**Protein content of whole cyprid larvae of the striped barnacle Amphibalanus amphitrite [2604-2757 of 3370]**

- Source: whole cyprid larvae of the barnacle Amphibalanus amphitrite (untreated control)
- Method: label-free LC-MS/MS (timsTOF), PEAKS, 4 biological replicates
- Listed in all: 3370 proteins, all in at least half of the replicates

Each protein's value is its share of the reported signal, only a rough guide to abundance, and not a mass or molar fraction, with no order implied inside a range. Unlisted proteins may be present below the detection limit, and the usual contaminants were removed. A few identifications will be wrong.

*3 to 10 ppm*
- XP_043188461.1 uncharacterized protein LOC122363353
- XP_043189521.1 dimethylglycine dehydrogenase mitochondrial-like isoform X2
- XP_043190220.1 serine/threonine-protein kinase DCLK1-like isoform X2
- XP_043190536.1 thymidylate kinase-like isoform X4
- XP_043190635.1 fasciclin-2-like partial
- XP_043190905.1 THO complex subunit 7 homolog isoform X2
- XP_043192327.1 putative acyl-CoA-binding protein isoform X2
- XP_043192839.1 prolyl 3-hydroxylase 2-like
- XP_043192907.1 regulator of nonsense transcripts 1-like
- XP_043193099.1 coagulation factor X-like
- XP_043193153.1 ubiquitin carboxyl-terminal hydrolase 14-like
- XP_043193460.1 dynactin subunit 6-like
- XP_043193672.1 uncharacterized protein LOC122366007
- XP_043194049.1 probable 39S ribosomal protein L45 mitochondrial
- XP_043194278.1 dystroglycan-like
- XP_043194345.1 uncharacterized protein LOC122366302 isoform X2
- XP_043194859.1 S-methyl-5'-thioadenosine phosphorylase-like isoform X1
- XP_043194860.1 S-methyl-5'-thioadenosine phosphorylase-like isoform X1
- XP_043194861.1 S-methyl-5'-thioadenosine phosphorylase-like isoform X1
- XP_043194862.1 S-methyl-5'-thioadenosine phosphorylase-like isoform X1
- XP_043194863.1 S-methyl-5'-thioadenosine phosphorylase-like isoform X1
- XP_043194864.1 S-methyl-5'-thioadenosine phosphorylase-like isoform X1
- XP_043194865.1 S-methyl-5'-thioadenosine phosphorylase-like isoform X1
- XP_043194866.1 S-methyl-5'-thioadenosine phosphorylase-like isoform X2
- XP_043194867.1 S-methyl-5'-thioadenosine phosphorylase-like isoform X2
- XP_043195535.1 protein Gawky-like isoform X2
- XP_043195672.1 H/ACA ribonucleoprotein complex subunit 1-like
- XP_043195774.1 upstream-binding protein 1-like isoform X3
- XP_043196162.1 thioredoxin domain-containing protein 17-like
- XP_043196443.1 succinate--hydroxymethylglutarate CoA-transferase-like
- XP_043196499.1 protein mesh-like isoform X1
- XP_043196500.1 protein mesh-like isoform X2
- XP_043196507.1 forkhead box protein P1-like isoform X4
- XP_043196759.1 probable very-long-chain enoyl-CoA reductase art-1
- XP_043198694.1 synaptobrevin homolog YKT6-like
- XP_043200290.1 myosin heavy chain muscle-like isoform X12
- XP_043200296.1 rho GTPase-activating protein 44-like
- XP_043200454.1 ATP-binding cassette sub-family F member 3-like
- XP_043200893.1 NADPH azoreductase-like
- XP_043201535.1 L-fucose kinase-like
- XP_043201957.1 TOM1-like protein 2 isoform X5
- XP_043201966.1 chitinase domain-containing protein 1-like
- XP_043203296.1 cleavage stimulation factor subunit 1-like
- XP_043204035.1 poly(U)-binding-splicing factor half pint-like isoform X1
- XP_043204225.1 adenylate kinase isoenzyme 6-like
- XP_043207999.1 programmed cell death protein 5-like isoform X2
- XP_043208549.1 sorting nexin-6-like isoform X2
- XP_043209058.1 bifunctional methylenetetrahydrofolate dehydrogenase/cyclohydrolase mitochondrial-like isoform X2
- XP_043209381.1 dipeptidyl peptidase 1-like
- XP_043210137.1 beta-galactosidase-like
- XP_043210293.1 guanosine-3' 5'-bis(diphosphate) 3'-pyrophosphohydrolase MESH1-like
- XP_043210499.1 copine-8-like isoform X1
- XP_043210503.1 copine-8-like isoform X2
- XP_043210868.1 translation initiation factor IF-2-like
- XP_043210960.1 double-strand-break repair protein rad21 homolog isoform X2
- XP_043211798.1 transcription factor 25-like
- XP_043212005.1 serine/threonine-protein phosphatase 4 catalytic subunit
- XP_043212122.1 cytochrome P450 9e2-like
- XP_043212464.1 extensin-like
- XP_043213137.1 larval cuticle protein 65Ag1-like
- XP_043213499.1 pollen-specific leucine-rich repeat extensin-like protein 2
- XP_043213576.1 homeobox protein extradenticle-like isoform X5
- XP_043213755.1 5'-deoxynucleotidase HDDC2-like isoform X2
- XP_043214200.1 uncharacterized protein LOC122377820
- XP_043215875.1 ADP-ribosylation factor-like protein 8B-A
- XP_043216270.1 RNA pseudouridylate synthase domain-containing protein 2-like isoform X1
- XP_043216533.1 signaling mucin HKR1-like isoform X2
- XP_043216818.1 uncharacterized protein LOC122379030 isoform X2
- XP_043216880.1 calphotin-like
- XP_043217436.1 selenoprotein F-like
- XP_043217557.1 E3 ubiquitin-protein transferase MAEA-like isoform X1
- XP_043217743.1 alpha-L-fucosidase-like
- XP_043218431.1 protein bric-a-brac 2-like isoform X14
- XP_043218447.1 protein bric-a-brac 2-like isoform X29
- XP_043219241.1 cytochrome P450 3A31-like
- XP_043219268.1 actin-related protein 10-like
- XP_043219308.1 uncharacterized protein LOC122380318
- XP_043219387.1 membrane-associated guanylate kinase WW and PDZ domain-containing protein 1-like
- XP_043219715.1 mitochondrial chaperone BCS1-like
- XP_043219738.1 importin subunit beta-1-like isoform X2
- XP_043219784.1 protein mesh-like
- XP_043219972.1 vesicle transport protein SEC20-like
- XP_043220222.1 putative serine protease K12H4.7
- XP_043221776.1 general transcription factor IIE subunit 2-like
- XP_043222288.1 cytochrome c oxidase assembly protein COX15 homolog
- XP_043224307.1 cubilin-like
- XP_043224432.1 ADP-ribosylation factor 6
- XP_043225770.1 CUGBP Elav-like family member 1-A isoform X1
- XP_043226244.1 poly(A) polymerase type 3-like isoform X3
- XP_043226774.1 venom allergen 3-like
- XP_043226794.1 serine beta-lactamase-like protein LACTB mitochondrial
- XP_043226841.1 succinate-semialdehyde dehydrogenase mitochondrial-like
- XP_043226964.1 extended synaptotagmin-2-like isoform X1
- XP_043227147.1 39S ribosomal protein L11 mitochondrial-like
- XP_043228079.1 S-methyl-5'-thioadenosine phosphorylase-like
- XP_043228080.1 S-methyl-5'-thioadenosine phosphorylase-like
- XP_043228081.1 S-methyl-5'-thioadenosine phosphorylase-like
- XP_043228082.1 S-methyl-5'-thioadenosine phosphorylase-like
- XP_043228083.1 S-methyl-5'-thioadenosine phosphorylase-like
- XP_043228084.1 S-methyl-5'-thioadenosine phosphorylase-like
- XP_043228085.1 S-methyl-5'-thioadenosine phosphorylase-like
- XP_043228398.1 calcium-binding protein E63-1-like isoform X1
- XP_043228399.1 calcium-binding protein E63-1-like isoform X2
- XP_043228852.1 calcium-independent protein kinase C-like
- XP_043228964.1 4-trimethylaminobutyraldehyde dehydrogenase-like
- XP_043229222.1 deoxyhypusine hydroxylase-like isoform X1
- XP_043230193.1 cubilin-like
- XP_043230342.1 sorting nexin-32-like
- XP_043230473.1 leucine zipper transcription factor-like protein 1
- XP_043230588.1 glycoprotein 3-alpha-L-fucosyltransferase A-like
- XP_043230620.1 uncharacterized protein LOC122385960
- XP_043230958.1 uncharacterized protein LOC122386136 isoform X3
- XP_043230959.1 nuclear receptor coactivator 7-like isoform X4
- XP_043231435.1 paired amphipathic helix protein Sin3b-like isoform X4
- XP_043231671.1 uncharacterized protein LOC122386493
- XP_043232003.1 cyclin-dependent kinase 10-like
- XP_043232710.1 RNA-binding protein Musashi homolog 2-like isoform X2
- XP_043232814.1 putative deoxyribonuclease TATDN1
- XP_043233248.1 nudix hydrolase 24 chloroplastic-like isoform X1
- XP_043233573.1 isatin hydrolase-like
- XP_043233822.1 cyclin-G-associated kinase-like isoform X1
- XP_043234190.1 serine/threonine-protein phosphatase 4 regulatory subunit 2-like isoform X2
- XP_043234821.1 FAD synthase-like isoform X2
- XP_043234886.1 general transcription factor IIE subunit 1-like
- XP_043235839.1 syntaxin-binding protein 5-like isoform X16
- XP_043236122.1 poly(A) polymerase type 3-like isoform X2
- XP_043236514.1 uridine phosphorylase 1-like isoform X1
- XP_043236569.1 serine/threonine-protein phosphatase PP1-beta catalytic subunit-like
- XP_043236783.1 DCN1-like protein 1
- XP_043236802.1 neural Wiskott-Aldrich syndrome protein-like
- XP_043237550.1 NAD kinase-like isoform X4
- XP_043237633.1 NAD kinase-like isoform X5
- XP_043237834.1 5'-nucleotidase domain-containing protein 1-like
- XP_043238282.1 sulfotransferase family cytosolic 1B member 1-like
- XP_043238443.1 cleavage stimulation factor subunit 1-like
- XP_043238532.1 uncharacterized protein LOC122390029
- XP_043238713.1 hypoxia up-regulated protein 1-like
- XP_043238722.1 drebrin-like protein B
- XP_043238855.1 protein O-mannosyltransferase 1-like
- XP_043239240.1 larval cuticle protein 65Ag1-like
- XP_043239595.1 ester hydrolase C11orf54 homolog isoform X2
- XP_043239908.1 oxysterol-binding protein 1-like isoform X2
- XP_043239913.1 oxysterol-binding protein 1-like isoform X4
- XP_043241071.1 double-strand-break repair protein rad21 homolog
- XP_043242037.1 zinc finger protein 467-like isoform X41
- XP_043242667.1 endoplasmic reticulum mannosyl-oligosaccharide 1 2-alpha-mannosidase-like isoform X1
- XP_043243599.1 luciferin sulfotransferase-like
- XP_043244340.1 AP-2 complex subunit sigma
- XP_043245406.1 splicing factor 3B subunit 3-like
- XP_043247201.1 carboxypeptidase A4-like
- XP_043247523.1 NAD(P)H pyrophosphatase NUDT13 mitochondrial-like
- XP_043247525.1 NAD(P)H pyrophosphatase NUDT13 mitochondrial-like
- XP_043247638.1 glycerophosphocholine cholinephosphodiesterase ENPP6-like
- XP_043247644.1 protein mesh-like